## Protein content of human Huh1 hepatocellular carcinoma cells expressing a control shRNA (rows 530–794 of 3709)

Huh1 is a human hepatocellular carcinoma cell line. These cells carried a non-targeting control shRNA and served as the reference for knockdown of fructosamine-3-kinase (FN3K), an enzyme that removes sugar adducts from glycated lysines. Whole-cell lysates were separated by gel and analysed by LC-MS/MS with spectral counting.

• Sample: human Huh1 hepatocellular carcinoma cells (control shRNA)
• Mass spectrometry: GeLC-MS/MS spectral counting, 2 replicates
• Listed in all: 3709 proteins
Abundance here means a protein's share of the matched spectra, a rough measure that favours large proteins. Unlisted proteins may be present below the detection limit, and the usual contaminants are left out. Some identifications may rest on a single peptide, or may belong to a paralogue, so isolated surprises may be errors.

VAT1 (Synaptic vesicle membrane protein VAT-1 homolog) [Q99536]: 0.039%; YWHAH (14-3-3 protein eta) [Q04917]: 0.039%; NNT (NAD(P) transhydrogenase, mitochondrial) [Q13423]: 0.039%; PRMT5 (Protein arginine N-methyltransferase 5) [O14744]: 0.039%; PSMA2 (Proteasome subunit alpha type-2) [P25787]: 0.039%; XPOT (Exportin-T) [O43592]: 0.039%; HM13 (Signal peptide peptidase) [Q8TCT9]: 0.039%; RPS18 (Small ribosomal subunit protein uS13) [P62269]: 0.039%; ROCK2 (Rho-associated protein kinase 2) [O75116]: 0.039%.
TNPO3 (Transportin-3) [Q9Y5L0]: 0.039%; GSPT1 (Eukaryotic peptide chain release factor GTP-binding subunit ERF3A) [P15170]: 0.039%; BTF3 (Transcription factor BTF3) [P20290]: 0.039%; UTRN (Utrophin) [UTRO_HUMAN]: 0.039%; SDHA (Succinate dehydrogenase [ubiquinone] flavoprotein subunit, mitochondrial) [P31040]: 0.039%; CBR1 (Carbonyl reductase [NADPH] 1) [P16152]: 0.039%; SPTBN2 (Spectrin beta chain, non-erythrocytic 2) [O15020]: 0.039%; PDS5A (Sister chromatid cohesion protein PDS5 homolog A) [Q29RF7]: 0.039%; GDI1 (Rab GDP dissociation inhibitor alpha) [P31150]: 0.039%.
AIFM1 (Apoptosis-inducing factor 1, mitochondrial) [O95831]: 0.038%; PSMA6 (Proteasome subunit alpha type-6) [P60900]: 0.038%; CCAR2 (Cell cycle and apoptosis regulator protein 2) [Q8N163]: 0.038%; DLD (Dihydrolipoyl dehydrogenase, mitochondrial) [P09622]: 0.038%; EIF2S3B (Eukaryotic translation initiation factor 2 subunit 3B) [Q2VIR3]: 0.038%; RAB14 (Ras-related protein Rab-14) [P61106]: 0.038%; ACTN2 (Alpha-actinin-2) [P35609]: 0.038%; PTGES3 (Prostaglandin E synthase 3) [Q15185]: 0.038%; GEMIN5 (Gem-associated protein 5) [Q8TEQ6]: 0.038%.
ACAA2 (3-ketoacyl-CoA thiolase, mitochondrial) [P42765]: 0.038%; TTLL12 (Tubulin--tyrosine ligase-like protein 12) [Q14166]: 0.038%; ANK3 (Ankyrin-3) [Q12955]: 0.038%; VDAC3 (Non-selective voltage-gated ion channel VDAC3) [Q9Y277]: 0.038%; LETM1 (Mitochondrial proton/calcium exchanger protein) [O95202]: 0.038%; EIF5A2 (Eukaryotic translation initiation factor 5A-2) [Q9GZV4]: 0.038%; H4C1 (Histone H4) [P62805]: 0.038%; EIF4B (Eukaryotic translation initiation factor 4B) [P23588]: 0.038%; DDX42 (ATP-dependent RNA helicase DDX42) [Q86XP3]: 0.038%.
NLN (Neurolysin, mitochondrial) [Q9BYT8]: 0.038%; IDH2 (Isocitrate dehydrogenase [NADP], mitochondrial) [P48735]: 0.037%; PABPC3 (Polyadenylate-binding protein 3) [Q9H361]: 0.037%; ABCE1 (ATP-binding cassette sub-family E member 1) [P61221]: 0.037%; CUL1 (Cullin-1) [Q13616]: 0.037%; MTCH2 (Mitochondrial carrier homolog 2) [Q9Y6C9]: 0.037%; PFKL (ATP-dependent 6-phosphofructokinase, liver type) [P17858]: 0.037%; NSF (Vesicle-fusing ATPase) [P46459]: 0.037%; HDGF (Hepatoma-derived growth factor) [P51858]: 0.037%.
NAT10 (RNA cytidine acetyltransferase) [Q9H0A0]: 0.037%; AFDN (Afadin) [P55196]: 0.037%; SHTN1 (Shootin-1) [A0MZ66]: 0.037%; OPA1 (Dynamin-like GTPase OPA1, mitochondrial) [O60313]: 0.037%; POLR2B (DNA-directed RNA polymerase II subunit RPB2) [P30876]: 0.037%; ALDH3A2 (Aldehyde dehydrogenase family 3 member A2) [P51648]: 0.037%; ITGB1 (Integrin beta-1) [P05556]: 0.037%; IGF2R (Cation-independent mannose-6-phosphate receptor) [P11717]: 0.037%; ANXA4 (Annexin A4) [P09525]: 0.037%.
UBR4 (E3 ubiquitin-protein ligase UBR4) [Q5T4S7]: 0.037%; EIF3D (Eukaryotic translation initiation factor 3 subunit D) [O15371]: 0.037%; EIF3E (Eukaryotic translation initiation factor 3 subunit E) [P60228]: 0.036%; HMGB1 (High mobility group protein B1) [P09429]: 0.036%; PSMB5 (Proteasome subunit beta type-5) [P28074]: 0.036%; RPL10 (Large ribosomal subunit protein uL16) [P27635]: 0.036%; DPP4 (Dipeptidyl peptidase 4) [P27487]: 0.036%; RPS17 (Small ribosomal subunit protein eS17) [P08708]: 0.036%; LCP1 (Plastin-2) [P13796]: 0.036%.
PITRM1 (Presequence protease, mitochondrial) [Q5JRX3]: 0.036%; FANCI (Fanconi anemia group I protein) [Q9NVI1]: 0.036%; GBF1 (Golgi-specific brefeldin A-resistance guanine nucleotide exchange factor 1) [Q92538]: 0.036%; SYMPK (Symplekin) [Q92797]: 0.036%; SMARCC2 (SWI/SNF complex subunit SMARCC2) [Q8TAQ2]: 0.036%; FUS (RNA-binding protein FUS) [P35637]: 0.036%; ATP5PB (ATP synthase peripheral stalk subunit b, mitochondrial) [P24539]: 0.036%; U2SURP (U2 snRNP-associated SURP motif-containing protein) [O15042]: 0.036%; PSMA1 (Proteasome subunit alpha type-1) [P25786]: 0.036%.
SRP72 (Signal recognition particle subunit SRP72) [O76094]: 0.036%; SARS1 (Serine--tRNA ligase, cytoplasmic) [P49591]: 0.036%; PSME4 (Proteasome activator complex subunit 4) [Q14997]: 0.036%; MSH6 (DNA mismatch repair protein Msh6) [P52701]: 0.035%; NOP56 (Nucleolar protein 56) [O00567]: 0.035%; RAB1C (Putative Ras-related protein Rab-1C) [Q92928]: 0.035%; DYNC1I2 (Cytoplasmic dynein 1 intermediate chain 2) [Q13409]: 0.035%; DNAJC13 (DnaJ homolog subfamily C member 13) [O75165]: 0.035%; ACSL1 (Long-chain-fatty-acid--CoA ligase 1) [P33121]: 0.035%.
PSME3 (Proteasome activator complex subunit 3) [P61289]: 0.035%; GPD2 (Glycerol-3-phosphate dehydrogenase, mitochondrial) [P43304]: 0.035%; PSMC5 (26S proteasome regulatory subunit 8) [P62195]: 0.035%; PSME1 (Proteasome activator complex subunit 1) [Q06323]: 0.035%; H1-3 (Histone H1.3) [P16402]: 0.035%; NUP133 (Nuclear pore complex protein Nup133) [Q8WUM0]: 0.035%; NARS1 (Asparagine--tRNA ligase, cytoplasmic) [O43776]: 0.035%; STAT1 (Signal transducer and activator of transcription 1-alpha/beta) [P42224]: 0.035%; ASNS (Asparagine synthetase [glutamine-hydrolyzing]) [P08243]: 0.035%.
PSMC2 (26S proteasome regulatory subunit 7) [P35998]: 0.035%; NDUFS1 (NADH-ubiquinone oxidoreductase 75 kDa subunit, mitochondrial) [P28331]: 0.035%; SF1 (Splicing factor 1) [Q15637]: 0.035%; CNN3 (Calponin-3) [Q15417]: 0.035%; PAPSS2 (Bifunctional 3'-phosphoadenosine 5'-phosphosulfate synthase 2) [O95340]: 0.035%; MYO18A (Unconventional myosin-XVIIIa) [Q92614]: 0.035%; TJP2 (Tight junction protein 2) [Q9UDY2]: 0.035%; SQOR (Sulfide:quinone oxidoreductase, mitochondrial) [Q9Y6N5]: 0.035%; BZW2 (Basic leucine zipper and W2 domain-containing protein 2) [BZW2_HUMAN]: 0.035%.
RPL23A (Large ribosomal subunit protein uL23) [P62750]: 0.034%; AQR (RNA helicase aquarius) [O60306]: 0.034%; LRRC59 (Leucine-rich repeat-containing protein 59) [Q96AG4]: 0.034%; RBM25 (RNA-binding protein 25) [P49756]: 0.034%; NRDC (Nardilysin) [O43847]: 0.034%; SLC25A3 (Phosphate carrier protein, mitochondrial) [MPCP_HUMAN]: 0.034%; OLA1 (Obg-like ATPase 1) [Q9NTK5]: 0.034%; PSMA7 (Proteasome subunit alpha type-7) [O14818]: 0.034%; RPL26 (Large ribosomal subunit protein uL24) [P61254]: 0.034%.
PUF60 (Poly(U)-binding-splicing factor PUF60) [Q9UHX1]: 0.034%; PELP1 (Proline-, glutamic acid- and leucine-rich protein 1) [Q8IZL8]: 0.034%; CAT (Catalase) [P04040]: 0.034%; C1QBP (Complement component 1 Q subcomponent-binding protein, mitochondrial) [Q07021]: 0.034%; AP1G1 (AP-1 complex subunit gamma-1) [O43747]: 0.034%; RPL18 (Large ribosomal subunit protein eL18) [Q07020]: 0.034%; VAPA (Vesicle-associated membrane protein-associated protein A) [Q9P0L0]: 0.034%; PSMB2 (Proteasome subunit beta type-2) [P49721]: 0.033%; PDS5B (Sister chromatid cohesion protein PDS5 homolog B) [Q9NTI5]: 0.033%.
H2AC14 (Histone H2A type 1-J) [Q99878]: 0.033%; H2AC20 (Histone H2A type 2-C) [Q16777]: 0.033%; H2AJ (Histone H2A.J) [Q9BTM1]: 0.033%; RPL23 (Large ribosomal subunit protein uL14) [P62829]: 0.033%; STOML2 (Stomatin-like protein 2, mitochondrial) [Q9UJZ1]: 0.033%; RPL17 (Large ribosomal subunit protein uL22) [P18621]: 0.033%; CCAR1 (Cell division cycle and apoptosis regulator protein 1) [Q8IX12]: 0.033%; POLR1A (DNA-directed RNA polymerase I subunit RPA1) [O95602]: 0.033%; NCBP1 (Nuclear cap-binding protein subunit 1) [Q09161]: 0.033%.
MSH2 (DNA mismatch repair protein Msh2) [P43246]: 0.033%; UBE2O ((E3-independent) E2 ubiquitin-conjugating enzyme) [Q9C0C9]: 0.033%; HNRNPC (Heterogeneous nuclear ribonucleoproteins C1/C2) [P07910]: 0.033%; CTTN (Src substrate cortactin) [Q14247]: 0.033%; U2AF2 (Splicing factor U2AF 65 kDa subunit) [P26368]: 0.033%; RAB5C (Ras-related protein Rab-5C) [P51148]: 0.033%; MCCC2 (Methylcrotonoyl-CoA carboxylase beta chain, mitochondrial) [Q9HCC0]: 0.033%; UGT1A3 (UDP-glucuronosyltransferase 1A3) [P35503]: 0.033%; GSTM3 (Glutathione S-transferase Mu 3) [P21266]: 0.033%.
FAM129B (Niban-like protein 1) [NIBL1_HUMAN]: 0.033%; GSTA3 (Glutathione S-transferase A3) [Q16772]: 0.033%; CLIP1 (CAP-Gly domain-containing linker protein 1) [P30622]: 0.033%; OGT (UDP-N-acetylglucosamine--peptide N-acetylglucosaminyltransferase 110 kDa subunit) [O15294]: 0.033%; MDH1 (Malate dehydrogenase, cytoplasmic) [P40925]: 0.033%; RPA1 (Replication protein A 70 kDa DNA-binding subunit) [P27694]: 0.033%; ACTR3 (Actin-related protein 3) [P61158]: 0.033%; PSMC3 (26S proteasome regulatory subunit 6A) [P17980]: 0.033%; KHDRBS1 (KH domain-containing, RNA-binding, signal transduction-associated protein 1) [Q07666]: 0.033%.
RNF20 (E3 ubiquitin-protein ligase BRE1A) [Q5VTR2]: 0.033%; ALDOC (Fructose-bisphosphate aldolase C) [P09972]: 0.032%; HSPA4L (Heat shock 70 kDa protein 4L) [O95757]: 0.032%; RNPEP (Aminopeptidase B) [Q9H4A4]: 0.032%; PDLIM1 (PDZ and LIM domain protein 1) [O00151]: 0.032%; IPO11 (Importin-11) [Q9UI26]: 0.032%; SFXN1 (Sideroflexin-1) [Q9H9B4]: 0.032%; GOT1 (Aspartate aminotransferase, cytoplasmic) [P17174]: 0.032%; RPS5 (Small ribosomal subunit protein uS7) [P46782]: 0.032%.
ANXA6 (Annexin A6) [P08133]: 0.032%; SEC23IP (SEC23-interacting protein) [Q9Y6Y8]: 0.032%; RPS11 (Small ribosomal subunit protein uS17) [P62280]: 0.032%; PPP1CB (Serine/threonine-protein phosphatase PP1-beta catalytic subunit) [P62140]: 0.032%; SMARCA4 (SWI/SNF-related matrix-associated actin-dependent regulator of chromatin subfamily A member 4) [P51532]: 0.032%; PSMD6 (26S proteasome non-ATPase regulatory subunit 6) [Q15008]: 0.032%; SON (Protein SON) [P18583]: 0.032%; ATP1A4 (Sodium/potassium-transporting ATPase subunit alpha-4) [Q13733]: 0.032%; ETF1 (Eukaryotic peptide chain release factor subunit 1) [P62495]: 0.032%.
HNRNPA3 (Heterogeneous nuclear ribonucleoprotein A3) [P51991]: 0.032%; HNRNPD (Heterogeneous nuclear ribonucleoprotein D0) [Q14103]: 0.032%; PGRMC1 (Membrane-associated progesterone receptor component 1) [O00264]: 0.032%; DNMT1 (DNA (cytosine-5)-methyltransferase 1) [P26358]: 0.032%; RPS14 (Small ribosomal subunit protein uS11) [P62263]: 0.032%; HSD17B12 (Very-long-chain 3-oxoacyl-CoA reductase) [Q53GQ0]: 0.032%; USP15 (Ubiquitin carboxyl-terminal hydrolase 15) [Q9Y4E8]: 0.032%; CA2 (Carbonic anhydrase 2) [P00918]: 0.032%; HK2 (Hexokinase-2) [P52789]: 0.032%.
DPP3 (Dipeptidyl peptidase 3) [Q9NY33]: 0.032%; NUP107 (Nuclear pore complex protein Nup107) [P57740]: 0.032%; SAR1B (Small COPII coat GTPase SAR1B) [Q9Y6B6]: 0.031%; NOP58 (Nucleolar protein 58) [Q9Y2X3]: 0.031%; SEC24A (Protein transport protein Sec24A) [O95486]: 0.031%; LASP1 (LIM and SH3 domain protein 1) [Q14847]: 0.031%; CLIC1 (Chloride intracellular channel protein 1) [O00299]: 0.031%; HSPA7 (Putative heat shock 70 kDa protein 7) [P48741]: 0.031%, seen in 1 of 2; DPYSL2 (Dihydropyrimidinase-related protein 2) [Q16555]: 0.031%.
AP3B1 (AP-3 complex subunit beta-1) [O00203]: 0.031%; USP9Y (Ubiquitin carboxyl-terminal hydrolase 9Y) [O00507]: 0.031%; PAK2 (Serine/threonine-protein kinase PAK 2) [Q13177]: 0.031%; ABCD3 (ATP-binding cassette sub-family D member 3) [P28288]: 0.031%; RPL15 (Large ribosomal subunit protein eL15) [P61313]: 0.031%; COPE (Coatomer subunit epsilon) [O14579]: 0.031%; RPL26L1 (Ribosomal protein uL24-like) [Q9UNX3]: 0.031%; PRRC2C (Protein PRRC2C) [Q9Y520]: 0.031%; PPP2R1B (Serine/threonine-protein phosphatase 2A 65 kDa regulatory subunit A beta isoform) [P30154]: 0.031%.
ILF2 (Interleukin enhancer-binding factor 2) [Q12905]: 0.031%; FBL (rRNA 2'-O-methyltransferase fibrillarin) [P22087]: 0.031%; ENAH (Protein enabled homolog) [Q8N8S7]: 0.031%; ERP29 (Endoplasmic reticulum resident protein 29) [P30040]: 0.031%; FARSA (Phenylalanine--tRNA ligase alpha subunit) [Q9Y285]: 0.031%; HKDC1 (Hexokinase HKDC1) [Q2TB90]: 0.031%; H1-5 (Histone H1.5) [P16401]: 0.031%; ABCC2 (ATP-binding cassette sub-family C member 2) [Q92887]: 0.031%; GNB2 (Guanine nucleotide-binding protein G(I)/G(S)/G(T) subunit beta-2) [P62879]: 0.031%.
CNPY2 (Protein canopy homolog 2) [Q9Y2B0]: 0.031%; DIS3 (Exosome complex exonuclease RRP44) [Q9Y2L1]: 0.03%; SART3 (Spliceosome associated factor 3, U4/U6 recycling protein) [Q15020]: 0.03%; HIBADH (3-hydroxyisobutyrate dehydrogenase, mitochondrial) [P31937]: 0.03%; RBMX (RNA-binding motif protein, X chromosome) [P38159]: 0.03%; AGR2 (Anterior gradient protein 2 homolog) [O95994]: 0.03%; SLC25A11 (Mitochondrial 2-oxoglutarate/malate carrier protein) [Q02978]: 0.03%; HNRNPUL2 (Heterogeneous nuclear ribonucleoprotein U-like protein 2) [Q1KMD3]: 0.03%; A1CF (APOBEC1 complementation factor) [Q9NQ94]: 0.03%.
ELAVL1 (ELAV-like protein 1) [Q15717]: 0.03%; SLK (STE20-like serine/threonine-protein kinase) [Q9H2G2]: 0.03%; PDHB (Pyruvate dehydrogenase E1 component subunit beta, mitochondrial) [P11177]: 0.03%; HNRNPUL1 (Heterogeneous nuclear ribonucleoprotein U-like protein 1) [Q9BUJ2]: 0.03%; CAPN1 (Calpain-1 catalytic subunit) [P07384]: 0.03%; GLS (Glutaminase kidney isoform, mitochondrial) [O94925]: 0.03%; SCP2 (Non-specific lipid-transfer protein) [NLTP_HUMAN]: 0.03%; SNRNP70 (U1 small nuclear ribonucleoprotein 70 kDa) [P08621]: 0.03%; GOLGA4 (Golgin subfamily A member 4) [Q13439]: 0.03%.
UBE2V1 (Ubiquitin-conjugating enzyme E2 variant 1) [Q13404]: 0.03%; TOMM70 (Mitochondrial import receptor subunit TOM70) [O94826]: 0.03%; ARHGDIA (Rho GDP-dissociation inhibitor 1) [P52565]: 0.03%; FUBP3 (Far upstream element-binding protein 3) [Q96I24]: 0.03%; SMARCA1 (SWI/SNF-related matrix-associated actin-dependent regulator of chromatin subfamily A member 1) [P28370]: 0.03%; GFM1 (Elongation factor G, mitochondrial) [Q96RP9]: 0.029%; ARPC2 (Actin-related protein 2/3 complex subunit 2) [O15144]: 0.029%; GDA (Guanine deaminase) [Q9Y2T3]: 0.029%; PSMD11 (26S proteasome non-ATPase regulatory subunit 11) [O00231]: 0.029%.
NAP1L1 (Nucleosome assembly protein 1-like 1) [P55209]: 0.029%; SEPTIN9 (Septin-9) [Q9UHD8]: 0.029%; IPO9 (Importin-9) [Q96P70]: 0.029%; INF2 (Inverted formin-2) [Q27J81]: 0.029%; AK2 (Adenylate kinase 2, mitochondrial) [P54819]: 0.029%; SCCPDH (Saccharopine dehydrogenase-like oxidoreductase) [Q8NBX0]: 0.029%; FLII (Protein flightless-1 homolog) [Q13045]: 0.029%; PSMA4 (Proteasome subunit alpha type-4) [P25789]: 0.029%; UBR5 (E3 ubiquitin-protein ligase UBR5) [O95071]: 0.029%.
PPP1CC (Serine/threonine-protein phosphatase PP1-gamma catalytic subunit) [P36873]: 0.029%; PUS7 (Pseudouridylate synthase 7 homolog) [Q96PZ0]: 0.029%; SNRPD2 (Small nuclear ribonucleoprotein Sm D2) [P62316]: 0.029%; TOMM40 (Mitochondrial import receptor subunit TOM40 homolog) [O96008]: 0.029%; AK1 (Adenylate kinase isoenzyme 1) [P00568]: 0.029%; PSMB1 (Proteasome subunit beta type-1) [P20618]: 0.029%; CPNE1 (Copine-1) [Q99829]: 0.029%; NCKAP1 (Nck-associated protein 1) [Q9Y2A7]: 0.029%; THRAP3 (Thyroid hormone receptor-associated protein 3) [Q9Y2W1]: 0.029%.
FARSB (Phenylalanine--tRNA ligase beta subunit) [Q9NSD9]: 0.029%; DHRS7 (Dehydrogenase/reductase SDR family member 7) [Q9Y394]: 0.029%; RAD23B (UV excision repair protein RAD23 homolog B) [P54727]: 0.029%; CPSF1 (Cleavage and polyadenylation specificity factor subunit 1) [Q10570]: 0.029%; RPL10A (Large ribosomal subunit protein uL1) [P62906]: 0.029%; ZMPSTE24 (CAAX prenyl protease 1 homolog) [O75844]: 0.029%; RTCB (RNA-splicing ligase RtcB homolog) [Q9Y3I0]: 0.029%; PPP1CA (Serine/threonine-protein phosphatase PP1-alpha catalytic subunit) [P62136]: 0.029%; TJP1 (Tight junction protein 1) [Q07157]: 0.029%.
MYO1E (Unconventional myosin-Ie) [Q12965]: 0.029%; GSTP1 (Glutathione S-transferase P) [P09211]: 0.029%; PEPD (Xaa-Pro dipeptidase) [P12955]: 0.029%; GCC2 (GRIP and coiled-coil domain-containing protein 2) [Q8IWJ2]: 0.028%; RPL21 (Large ribosomal subunit protein eL21) [P46778]: 0.028%; PCNA (Proliferating cell nuclear antigen) [P12004]: 0.028%; PRPF19 (Pre-mRNA-processing factor 19) [Q9UMS4]: 0.028%; PRMT1 (Protein arginine N-methyltransferase 1) [Q99873]: 0.028%; SERPINH1 (Serpin H1) [P50454]: 0.028%.
UQCRC1 (Cytochrome b-c1 complex subunit 1, mitochondrial) [P31930]: 0.028%; CORO1C (Coronin-1C) [Q9ULV4]: 0.028%; RPL12 (Large ribosomal subunit protein uL11) [P30050]: 0.028%; CFL2 (Cofilin-2) [Q9Y281]: 0.028%.